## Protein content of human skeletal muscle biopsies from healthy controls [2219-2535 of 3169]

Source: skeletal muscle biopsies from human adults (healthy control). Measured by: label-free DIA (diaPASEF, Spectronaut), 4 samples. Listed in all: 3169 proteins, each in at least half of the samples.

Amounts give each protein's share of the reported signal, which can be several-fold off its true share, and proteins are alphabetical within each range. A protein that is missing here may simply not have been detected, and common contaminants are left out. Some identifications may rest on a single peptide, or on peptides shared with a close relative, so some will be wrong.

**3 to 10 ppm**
- A0A1W2PNV4 (Actin-related protein 2/3 complex subunit 1A)
- AASDHPPT [Q9NRN7]
- ABCD1 [P33897]
- ABI1 [Q8IZP0]
- ACHE [P22303]
- ADIRF [Q15847]
- AKT2 [P31751]
- ALDH16A1 [Q8IZ83]
- ANKRD1 [Q15327]
- AP1B1 [Q10567]
- AP1S2 [P56377]
- APOC2 [P02655]
- ARF6 [P62330]
- ARHGEF6 [Q15052]
- ARPC5 [O15511]
- ASPA [P45381]
- ATG7 [O95352]
- ATP2B2 [Q01814]
- ATP5MC1/ATP5MC3/ATP5MC2 [P05496]
- ATP6V1F [Q16864]
- ATPAF1 [Q5TC12]
- BACC1 [Q8IXM2]
- BCLAF1 [Q9NYF8]
- BCS1L [Q9Y276]
- BID [P55957]
- BRCC3 [X6RJS7]
- BTD [P43251]
- BTF3 [P20290]
- C19orf12 [Q9NSK7]
- C1QA [P02745]
- C8orf48 [Q96LL4]
- CACNG6 [Q9BXT2]
- CACYBP [Q9HB71]
- CAPN7 [Q9Y6W3]
- CD163 [Q86VB7]
- CD38 [P28907]
- CD93 [Q9NPY3]
- CDV3 [Q9UKY7]
- CEFIP [Q711Q0]
- CHMP2A [O43633]
- CHMP2B [Q9UQN3]
- CHMP6 [Q96FZ7]
- CHST9 [Q7L1S5]
- CIAO2B [Q9Y3D0]
- CIAPIN1 [Q6FI81]
- CLPX [O76031]
- CLTA [P09496]
- CLTB [P09497]
- CMPK2 [Q5EBM0]
- COA6 [Q5JTJ3]
- COL21A1 [Q96P44]
- COL5A3 [P25940]
- COMMD2 [Q86X83]
- COMMD9 [Q9P000]
- COPE [O14579]
- COPZ1 [P61923]
- COX17 [Q14061]
- COX19 [Q49B96]
- COX20 [Q5RI15]
- COX7A2 [P14406]
- COX7A2L [O14548]
- CSNK2B [P67870]
- CSPG4 [Q6UVK1]
- CSRP2 [Q16527]
- CTF1 [Q16619]
- CTPS1 [P17812]
- CYSTM1 [Q9H1C7]
- DCAF7 [P61962]
- DCPS [Q96C86]
- DCUN1D2 [Q6PH85]
- DDX3Y [O15523]
- DEK [P35659]
- DHCR24 [Q15392]
- DHODH [Q02127]
- DNAJB11 [Q9UBS4]
- DNAJC7 [Q99615]
- DNASE1L1 [P49184]
- DUSP13B [Q9UII6]
- DUSP28 [Q4G0W2]
- DYNLT1 [P63172]
- EEFSEC [P57772]
- EIF2B2 [P49770]
- EIF4B [P23588]
- EIF4EBP1 [Q13541]
- EMC2 [Q15006]
- EMC7 [Q9NPA0]
- ENPP4 [Q9Y6X5]
- EPB42 [P16452]
- EPHX2 [P34913]
- ERI3 [O43414]
- ETFRF1 [Q6IPR1]
- FAF1 [Q9UNN5]
- FAM210A [Q96ND0]
- FAM240C [A0A1B0GVR7]
- FCGRT [P55899]
- FERMT3 [Q86UX7]
- FKBP5 [Q13451]
- FMC1 [Q96HJ9]
- FNBP1 [Q96RU3]
- FUCA1 [P04066]
- FYTTD1 [Q96QD9]
- G6PD [P11413]
- GALNT2 [Q10471]
- GALT [P07902]
- GCDH [Q92947]
- GCSH [P23434]
- GFPT1 [Q06210]
- GIMAP1 [Q8WWP7]
- GLRX5 [Q86SX6]
- GMPR [P36959]
- GNAI3 [P08754]
- GTF2I [P78347]
- HCCS [P53701]
- HDGFL3 [Q9Y3E1]
- HEXA [P06865]
- HEXB [P07686]
- HGH1 [Q9BTY7]
- HLA-DQA1 [P01909]
- HMBS [P08397]
- HMOX1 [P09601]
- HNRNPUL1 [Q9BUJ2]
- HPR [P00739]
- HSDL1 [Q3SXM5]
- HSPA12B [Q96MM6]
- HSPBP1 [Q9NZL4]
- HTATSF1 [O43719]
- IFI16 [Q16666]
- IFIT1 [P09914]
- IGHG4 [P01861]
- IGHV1-18/IGHV1-2 [A0A0C4DH31]
- INPP1 [P49441]
- INPPL1 [O15357]
- ITGA2B [P08514]
- ITGA6 [P23229]
- JAGN1 [Q8N5M9]
- JPT1 [Q9UK76]
- JPT2 [Q9H910]
- KPNA6 [O60684]
- KYAT1 [Q16773]
- LIMS1 [P48059]
- LIPE [Q05469]
- LPIN1 [Q14693]
- LRRC40 [Q9H9A6]
- LRRFIP1 [Q32MZ4]
- LSM7 [Q9UK45]
- LSM8 [O95777]
- MAIP1 [Q8WWC4]
- MANF [P55145]
- MAP1S [Q66K74]
- MAPDA [Q6DHV7]
- MBNL1 [H7C4T5]
- MCEE [Q96PE7]
- MFAP5 [Q13361]
- MIA3 [Q5JRA6]
- MIX23 [Q4VC31]
- MLYCD [O95822]
- MPC1 [Q9Y5U8]
- MPO [P05164]
- MRPL13 [Q9BYD1]
- MRPL17 [Q9NRX2]
- MRPL23 [Q16540]
- MRPL24 [Q96A35]
- MRPL4 [Q9BYD3]
- MRPL43 [Q8N983]
- MRPL47 [Q9HD33]
- MRPL50 [Q8N5N7]
- MT-ND6 [P03923]
- MTFR1L [Q9H019]
- MTHFS [P49914]
- MUL1 [Q969V5]
- MYO1B [O43795]
- NANS [Q9NR45]
- NAPG [Q99747]
- NBAS [A2RRP1]
- NCK1 [P16333]
- NDUFAF3 [Q9BU61]
- NDUFAF6 [Q330K2]
- NDUFC1 [O43677]
- NEK9 [Q8TD19]
- NFIX [Q14938]
- NHERF1 [O14745]
- NIPSNAP1 [Q9BPW8]
- NIT1 [Q86X76]
- NOMO3/NOMO1/NOMO2 [P69849]
- NRDC [O43847]
- NRP1 [O14786]
- NT5C2 [P49902]
- NUCB2 [P80303]
- NUDCD2 [Q8WVJ2]
- NUDT5 [Q9UKK9]
- NUP62 [P37198]
- OGT [O15294]
- OPA3 [Q9H6K4]
- OSTF1 [Q92882]
- PCNP [Q8WW12]
- PDCD4 [Q53EL6]
- PDK1 [Q15118]
- PDK4 [Q16654]
- PDXP [Q96GD0]
- PECAM1 [P16284]
- PELO [Q9BRX2]
- PFDN1 [O60925]
- PGPEP1 [Q9NXJ5]
- PLEK [P08567]
- PLEKHF1 [Q96S99]
- PLGRKT [Q9HBL7]
- PLPP7 [Q8NBV4]
- PM20D2 [Q8IYS1]
- POR [P16435]
- PPCS [Q9HAB8]
- PPP1R14B [Q96C90]
- PPTC7 [Q8NI37]
- PRKAA1 [Q13131]
- PRPF19 [Q9UMS4]
- PRPF40A [O75400]
- PRPF8 [Q6P2Q9]
- PSMB7 [Q99436]
- PSME3 [P61289]
- PSMF1 [Q92530]
- PTGES3L-AARSD1 [H7C1Q7]
- PTGFRN [Q9P2B2]
- PTGIS [Q16647]
- PTPMT1 [Q8WUK0]
- PXN [P49023]
- PYCARD [Q9ULZ3]
- QKI [Q96PU8]
- QTRT1 [Q9BXR0]
- RAB24 [Q969Q5]
- RAB8A [P61006]
- RAB8B [Q92930]
- RABGGTA [Q92696]
- RANGAP1 [P46060]
- RAP1A [P62834]
- RBBP9 [O75884]
- RBKS [Q9H477]
- RCSD1 [Q6JBY9]
- RELA [Q2TAM5]
- RETREG3 [Q86VR2]
- RHEB [Q15382]
- RHOG [P84095]
- RPL30 [P62888]
- RPS29 [P62273]
- RRAGB/RRAGA [Q5VZM2]
- S100B [P04271]
- SCFD2 [Q8WU76]
- SDF2L1 [Q9HCN8]
- SDHC [Q99643]
- SDHD [O14521]
- SEC23IP [Q9Y6Y8]
- SEC24C [P53992]
- SELENOT [P62341]
- SELENOW [P63302]
- SENP8 [Q96LD8]
- SEPHS1 [P49903]
- SEPTIN10 [Q9P0V9]
- SF3A3 [Q12874]
- SF3B1 [O75533]
- SF3B3 [Q15393]
- SF3B4 [Q15427]
- SFXN3 [Q9BWM7]
- SFXN4 [Q6P4A7]
- SGTA [O43765]
- SIAE [Q9HAT2]
- SKIC2 [Q15477]
- SLC16A1 [P53985]
- SLC16A3 [O15427]
- SLC25A46 [Q96AG3]
- SLC37A4 [O43826]
- SMAP1 [Q8IYB5]
- SMC1A [Q14683]
- SMC3 [Q9UQE7]
- SMS [P52788]
- SNAPIN [O95295]
- SNCA [P37840]
- SNRNP70 [P08621]
- SPAG9 [O60271]
- SPCS3 [P61009]
- SRA1 [Q9HD15]
- SRSF6 [Q13247]
- STAU1 [O95793]
- STT3A [P46977]
- STYXL2 [Q5VZP5]
- SULT1A1 [P50225]
- SUMF2 [Q8NBJ7]
- SUMO1 [P63165]
- SURF1 [Q15526]
- SYNGR2 [O43760]
- TACO1 [Q9BSH4]
- TARS3 [A2RTX5]
- TBCA [O75347]
- TBCC [Q15814]
- TBCEL [Q5QJ74]
- TCERG1 [O14776]
- TIAL1 [Q01085]
- TIMM21 [Q9BVV7]
- TMED7 [Q9Y3B3]
- TMEM38B [Q9NVV0]
- TMEM65 [Q6PI78]
- TOMM40 [O96008]
- TPPP [O94811]
- TRMT112 [Q9UI30]
- TSPO [P30536]
- TTC1 [Q99614]
- TUBG1/TUBG2 [P23258]
- U2AF1 [Q01081]
- UBL4A [P11441]
- UBL5 [Q9BZL1]
- UGDH [O60701]
- USP2 [O75604]
- VPS37A [Q8NEZ2]
- VPS37C [A5D8V6]
- WASHC5 [Q12768]
- WBP2 [Q969T9]
- YBX1 [P67809]
- YTHDF3 [Q7Z739]
- ZNF207 [O43670]
- ZW10 [O43264]